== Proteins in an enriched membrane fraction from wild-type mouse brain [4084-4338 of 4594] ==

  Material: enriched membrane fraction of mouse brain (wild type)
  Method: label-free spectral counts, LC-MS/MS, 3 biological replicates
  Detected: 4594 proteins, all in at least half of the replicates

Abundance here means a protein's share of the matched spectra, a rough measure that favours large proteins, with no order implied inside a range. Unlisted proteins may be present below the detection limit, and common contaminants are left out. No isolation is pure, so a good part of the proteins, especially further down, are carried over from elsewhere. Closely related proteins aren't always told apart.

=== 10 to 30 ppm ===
  ABRAXAS2 [Q15018]  usual location: cytoplasm and nucleus
  Acan [P07897]  usual location: secreted and extracellular space
  Agbl4 [Q09LZ8]  usual location: cytoplasm and cytosol
  Ankle2 [Q6P1H6]  usual location: endoplasmic reticulum
  Anp32e [P97822]  usual location: cytoplasm and nucleus
  AP1S2 [P56377]  usual location: Golgi and cytoplasmic vesicle membrane
  Apbb1 [P46933]  usual location: cell membrane and cytoplasm
  Arl10 [Q9QXJ4]
  Atg101 [Q6AY69]  usual location: cytoplasm and preautophagosomal structure
  Atg4b [Q8BGE6]  usual location: cytoplasm and cytosol
  Atp7a [P70705]  usual location: Golgi and cell membrane
  B3glct [Q8BHT6]  usual location: endoplasmic reticulum
  Bak1 [O08734]  usual location: mitochondrion
  BTF3L4 [Q96K17]
  C1qa [P31720]  usual location: secreted and cell surface
  Cables1 [Q9ESJ1]  usual location: nucleus and cytoplasm
  Cables2 [Q8K3M5]
  CAMK1 [Q14012]  usual location: cytoplasm and nucleus
  Cbln4 [Q8BME9]  usual location: secreted and synapse
  Cbr2 [P08074]  usual location: mitochondrion
  Ccdc28b [Q8CEG5]  usual location: cytoplasm and cytoskeleton
  Cd63 [P28648]  usual location: cell membrane and lysosome
  CDH12 [P55289]  usual location: cell membrane
  Cdh20 [Q5DWV1]  usual location: cell membrane
  Cdk5r1 [P61809]  usual location: cell membrane and cell projection
  Cep295 [Q8BQ48]  usual location: cytoplasm and cytoskeleton
  Cfap36 [Q8C6E0]  usual location: nucleus and cytoplasm
  Chrm4 [P32211]  usual location: cell membrane and postsynaptic cell membrane
  Chrna4 [O70174]  usual location: synaptic cell membrane and cell membrane
  Cirbp [P60824]  usual location: nucleus and nucleoplasm
  Ckm [P00564]  usual location: cytoplasm
  Clmp [Q8R373]  usual location: cell junction and tight junction
  Clvs2 [A6JUQ6]  usual location: Golgi and early endosome membrane
  Cnih2 [O35089]  usual location: endoplasmic reticulum and postsynaptic density
  Cnpy4 [Q8BQ47]  usual location: secreted
  Commd9 [Q8K2Q0]  usual location: nucleus and cytoplasmic vesicle
  Cpne7 [H1UBN0]  usual location: cytoplasm and nucleus
  Cptp [Q5XIS2]  usual location: cytoplasm and cytosol
  Crbn [Q8C7D2]  usual location: cytoplasm and nucleus
  CRHR1/CRHR2 [P34998]  usual location: cell membrane and endosome
  Cryl1 [Q99KP3]  usual location: cytoplasm
  Csad [Q9DBE0]
  Cstb [Q62426]  usual location: cytoplasm
  Ctsf [Q9R013]  usual location: lysosome
  Cx3cr1 [Q9Z0D9]  usual location: cell membrane
  Cybc1 [Q3TYS2]  usual location: endoplasmic reticulum
  Cyp2d11 [P24457]  usual location: endoplasmic reticulum and microsome membrane
  Czib [Q8BHG2]
  Dcaf8 [Q8N7N5]  usual location: nucleus and cytoplasm
  Dcun1d2 [Q8BZJ7]  usual location: cytoplasm and nucleus
  DDHD2 [O94830]  usual location: cytoplasm and cytosol
  Ddo [Q922Z0]  usual location: peroxisome and cytoplasm
  Ddr1 [Q03146]  usual location: cell membrane
  Dnajb5 [O89114]
  Dnajc27 [Q8CFP6]  usual location: nucleus
  Dpm3 [Q9D1Q4]  usual location: endoplasmic reticulum
  Dpp7 [Q9EPB1]  usual location: lysosome and cytoplasmic vesicle
  Drd1 [P18901]  usual location: cell membrane and endoplasmic reticulum
  Dynlrb1 [P62627]  usual location: cytoplasm and cytoskeleton
  EBAG9 [O00559]  usual location: Golgi
  EDF1 [O60869]  usual location: cytoplasm and nucleus
  Efl1 [Q8C0D5]
  EMC6 [Q9BV81]  usual location: endoplasmic reticulum
  Enpp4 [Q8BTJ4]  usual location: cell membrane
  ENTREP2 [O60320]  usual location: membrane
  Epb41l4b [B2RYE5]  usual location: cytoplasm and cell junction
  Epha7 [P54759]  usual location: cell membrane
  Etnk1 [Q9D4V0]  usual location: cytoplasm
  Fbxl2 [Q8BH16]  usual location: membrane
  Fbxl4 [Q8BH70]  usual location: cytoplasm and nucleus
  FERMT3 [Q86UX7]  usual location: cell projection and podosome
  Fibcd1 [A2AV25]  usual location: membrane
  Fkbp15 [Q6P9Q6]  usual location: cytoplasm and cell projection
  Flrt1 [Q6RKD8]  usual location: cell membrane and endoplasmic reticulum
  FUS [P35637]  usual location: nucleus
  Fxn [D3ZYW7]  usual location: mitochondrion and cytoplasm
  FXYD7 [P58549]  usual location: cell membrane
  Gabrg3 [P27681]  usual location: postsynaptic cell membrane and cell membrane
  Gadd45gip1 [Q9CR59]  usual location: mitochondrion and nucleus
  Gemin5 [Q8BX17]  usual location: nucleus and nucleoplasm
  Gga3 [A0A0G2JV04]  usual location: Golgi and endosome membrane
  Gid8 [Q9D7M1]  usual location: cytoplasm and nucleus
  Glb1 [P23780]  usual location: lysosome
  Glipr2 [Q9CYL5]  usual location: Golgi
  Gls2 [Q571F8]  usual location: mitochondrion
  GNB3 [P16520]
  Golim4 [Q8BXA1]  usual location: Golgi and endosome membrane
  Gpam [P97564]  usual location: mitochondrion
  Grip1 [Q925T6]  usual location: membrane and cytoplasmic vesicle
  GTF2I [P78347]  usual location: cytoplasm and nucleus
  HCFC1 [P51610]  usual location: cytoplasm and nucleus
  Hdac5 [Q9Z2V6]  usual location: nucleus and cytoplasm
  Hddc2 [Q3SXD3]
  HEBP1 [Q9NRV9]  usual location: cytoplasm
  Hectd3 [Q3U487]  usual location: cytoplasm and perinuclear region
  Herc2 [Q4U2R1]  usual location: cytoplasm and cytoskeleton
  Higd2a [Q9CQJ1]  usual location: mitochondrion
  HNRNPH2 [P55795]  usual location: nucleus and nucleoplasm
  Htr1a [Q64264]  usual location: cell membrane and cell projection
  Htr2a [P14842]  usual location: cell membrane and cell projection
  Ighm [P01872]  usual location: secreted and cell membrane
  Ipo11 [Q8K2V6]  usual location: cytoplasm and nucleus
  Iqgap1 [Q9JKF1]  usual location: cell membrane and nucleus
  Isca1 [Q80W96]  usual location: mitochondrion
  ISCA2 [Q86U28]  usual location: mitochondrion
  KCNJ18/KCNJ12 [B7U540]  usual location: cell membrane and endoplasmic reticulum
  KDELR2 [P33947]  usual location: endoplasmic reticulum and Golgi
  Ksr2 [Q3UVC0]  usual location: cytoplasm and membrane
  Lemd2 [Q6DVA0]  usual location: nucleus and cytoplasm
  Lhpp [Q5I0D5]  usual location: cytoplasm and nucleus
  Lima1 [Q9ERG0]  usual location: cytoplasm and cell junction
  Limd2 [Q4KM31]  usual location: cytoplasm and nucleus
  LIMS1 [P48059]  usual location: cell junction and focal adhesion
  Lipt2 [Q9D009]  usual location: mitochondrion
  Lrrc49 [Q91YK0]  usual location: cytoplasm and cytoskeleton
  Ltn1 [Q6A009]  usual location: cytoplasm and cytosol
  Lurap1 [D4A8G3]  usual location: cytoplasm
  Lyrm4 [Q8K215]  usual location: mitochondrion and nucleus
  Maneal [Q6P1J0]  usual location: Golgi
  MAP3K12 [Q12852]  usual location: cytoplasm and cell membrane
  Mcee [Q9D1I5]  usual location: mitochondrion
  Memo1 [Q4QQR9]
  Mfsd1 [Q9DC37]  usual location: lysosome
  MMD2 [Q8IY49]  usual location: Golgi
  Morn4 [Q5BJS9]  usual location: cytoplasm and cell projection
  Mrpl17 [Q6PDW6]  usual location: mitochondrion
  Mrpl22 [Q8BU88]  usual location: mitochondrion
  Mrpl27 [Q99N92]  usual location: mitochondrion
  Mrpl53 [Q9D1H8]  usual location: mitochondrion
  Mrpl58 [Q8R035]  usual location: mitochondrion
  Mrps15 [Q9DC71]  usual location: mitochondrion
  Mrps18c [Q8R2L5]  usual location: mitochondrion
  Mrps21 [P58059]  usual location: mitochondrion
  MSI1 [O43347]  usual location: cytoplasm and nucleus
  Mtres1 [Q9CQF4]  usual location: mitochondrion
  Mul1 [Q8VCM5]  usual location: mitochondrion and peroxisome
  Myl6b [Q8CI43]
  Myo1e [E9Q634]  usual location: cytoplasm and cell junction
  Mzt2 [Q9CQ25]  usual location: cytoplasm and cytoskeleton
  Naa15 [Q80UM3]  usual location: cytoplasm and nucleus
  Nagk [P81799]
  Nap1l5 [Q5PPG6]  usual location: nucleus
  Nck1 [Q99M51]  usual location: cytoplasm and endoplasmic reticulum
  Ndufaf7 [Q9CWG8]  usual location: mitochondrion
  Ndufb2 [Q9CPU2]  usual location: mitochondrion
  Nectin3 [Q9JLB9]  usual location: cell membrane and postsynaptic cell membrane
  Ninj1 [O70131]  usual location: cell membrane and synaptic cell membrane
  Nipal3 [Q8BGN5]  usual location: membrane
  NPM1 [P06748]  usual location: nucleus and nucleolus
  Nrbp1 [Q99J45]  usual location: cytoplasm and cell cortex
  Nrip3 [Q9JJR9]
  Nsg1 [Q62092]  usual location: membrane and Golgi
  Oprl1 [P35377]  usual location: cell membrane and cytoplasmic vesicle
  Osbpl2 [Q8BX94]  usual location: cytoplasm and cytosol
  Osbpl3 [Q9DBS9]  usual location: endoplasmic reticulum and cytoplasm
  Osbpl5 [Q9ER64]  usual location: endoplasmic reticulum
  Otud6b [Q8K2H2]
  Oxnad1 [Q8VE38]
  Palm3 [A2TJV2]  usual location: cytoplasm and cell membrane
  Pank4 [Q80YV4]  usual location: cytoplasm
  PCBP4 [P57723]  usual location: cytoplasm
  Pcmtd1 [P59913]  usual location: cytoplasm and membrane
  Pcsk1 [P28840]  usual location: cytoplasmic vesicle and secretory vesicle
  Pde12 [Q3TIU4]  usual location: mitochondrion
  Pdgfrb [P05622]  usual location: cell membrane and cytoplasmic vesicle
  Pdyn [O35417]  usual location: secreted
  Pelo [Q5XIP1]  usual location: cytoplasm
  Pex26 [Q8BGI5]  usual location: peroxisome
  Pgap4 [Q5EB73]  usual location: Golgi
  PHLPP1 [O60346]  usual location: cytoplasm and membrane
  Phyh [O35386]  usual location: peroxisome
  Pigb [Q9JJQ0]  usual location: endoplasmic reticulum
  Plcg1 [P10686]  usual location: cell projection and lamellipodium
  Plekha7 [Q3UIL6]  usual location: cell junction and adherens junction
  Plekho2 [Q8K124]
  Plp2 [Q6P742]  usual location: membrane
  Plpp7 [Q5FVJ3]  usual location: nucleus and endoplasmic reticulum
  PLXDC2 [Q6UX71]  usual location: membrane
  Pm20d1 [Q8C165]  usual location: secreted
  Poglut3 [G5E897]  usual location: endoplasmic reticulum
  Prune2 [Q52KR3]  usual location: cytoplasm
  Ptgr2 [Q5BK81]  usual location: cytoplasm
  Pttg1ip [Q8R143]  usual location: cell membrane and cytoplasm
  Q8BN57 Protein C3orf33 homolog  usual location: membrane
  R3hdm2 [Q80TM6]  usual location: nucleus
  Rab26 [P51156]  usual location: cytoplasmic vesicle and secretory vesicle membrane
  Rbmxl1/Rbmxrtl/Rbmx [D4AE41]  usual location: nucleus
  RBX1 [P62877]  usual location: cytoplasm and nucleus
  Rilpl1 [D3ZUQ0]  usual location: cytoplasm and cytosol
  Rlbp1 [Q9Z275]  usual location: cytoplasm
  Rnasek [Q8K3C0]  usual location: endomembrane system and cytoplasmic vesicle
  S100a13 [P97352]  usual location: cytoplasm and secreted
  Scap [Q6GQT6]  usual location: endoplasmic reticulum and Golgi
  SCRN3 [Q0VDG4]
  SEC61G [P60059]  usual location: endoplasmic reticulum
  Sema6b [O54951]  usual location: cell membrane
  Serac1 [Q3U213]  usual location: mitochondrion and endoplasmic reticulum
  Serpina3k [P07759]  usual location: secreted
  Setx [A2AKX3]  usual location: nucleus and nucleoplasm
  Sh3bgrl3 [Q91VW3]  usual location: cytoplasm and cytosol
  Slc25a26 [Q5U680]  usual location: mitochondrion
  SLC35B2 [Q8TB61]  usual location: Golgi
  Slc35b4 [Q8CIA5]  usual location: endoplasmic reticulum
  Slc35f3 [Q1LZI2]  usual location: membrane
  Slc38a7 [Q6JWR2]  usual location: lysosome and cell projection
  Slc39a11 [Q8BWY7]  usual location: cell membrane and nucleus
  Slco1c1 [Q9ERB5]  usual location: cell membrane
  SLIT2 [O94813]  usual location: secreted
  Smpd1 [Q04519]  usual location: lysosome and lipid droplet
  Smyd5 [Q3TYX3]  usual location: cytoplasm
  SNU13 [P55769]  usual location: nucleus and nucleolus
  Sos1 [Q62245]
  Sparc [P07214]  usual location: secreted and extracellular space
  SPOCK1 [Q08629]  usual location: secreted and extracellular space
  Sppl2b [Q3TD49]  usual location: cell membrane and Golgi
  Sptlc2 [P97363]  usual location: endoplasmic reticulum
  Srrt [Q99MR6]  usual location: nucleus and nucleoplasm
  St7 [Q2IBD0]  usual location: membrane
  Stard10 [Q9JMD3]  usual location: cell projection and cilium
  Stau2 [Q68SB1]  usual location: nucleus and nucleolus
  Steap2 [Q8BWB6]  usual location: cell membrane and endosome membrane
  Ston2 [D4AB66]  usual location: synapse and synaptosome
  Sybu [Q8BHS8]  usual location: Golgi
  Tm2d3 [Q8BJ83]  usual location: membrane
  Tmem186 [Q9CR76]  usual location: mitochondrion
  Tmem192 [Q9CXT7]  usual location: lysosome and late endosome
  Tmem25 [Q9DCF1]  usual location: late endosome and lysosome
  TMEM263 [Q8WUH6]  usual location: membrane
  Tmub1 [Q9JMG3]  usual location: membrane and postsynaptic cell membrane
  Tns3/Tns2 [Q5SSZ5]  usual location: cell junction and focal adhesion
  Tor1b [Q9ER41]  usual location: endoplasmic reticulum and nucleus
  TP53BP2 [Q13625]  usual location: cytoplasm and perinuclear region
  Tpcn1 [Q9EQJ0]  usual location: lysosome and endosome membrane
  Tph2 [Q8CGU9]
  Trappc13 [Q3TIR1]
  TRPC3/TRPC6 [Q13507]  usual location: cell membrane
  Tsc22d4 [Q3B8N7]  usual location: nucleus and cytoplasm
  TSPAN13 [O95857]  usual location: membrane
  Ttc9c [Q810A3]
  Tvp23b [Q9D8T4]  usual location: membrane
  Txndc9 [Q8K581]  usual location: cytoplasm and nucleus
  Uba3 [Q8C878]
  Urod [P70697]  usual location: cytoplasm and cytosol
  Usp33 [Q8R5K2]  usual location: cytoplasm and perinuclear region
  Usp54 [Q8BL06]
  Uxs1 [Q5PQX0]  usual location: Golgi
  Vstm2a [Q8R0A6]  usual location: secreted
  Washc1 [Q8VDD8]  usual location: early endosome membrane and recycling endosome membrane
  WDR59 [Q6PJI9]  usual location: lysosome
  WLS [Q5T9L3]  usual location: Golgi and cytoplasmic vesicle membrane
  Yipf4 [Q5M7T4]  usual location: Golgi
  Zdhhc2 [P59267]  usual location: postsynaptic density and postsynaptic recycling endosome membrane
  Zdhhc3 [Q2TGK3]  usual location: Golgi
  Znfx1 [Q8R151]  usual location: mitochondrion and cytoplasm
  ZSWIM8 [A7E2V4]  usual location: cytoplasm and cytosol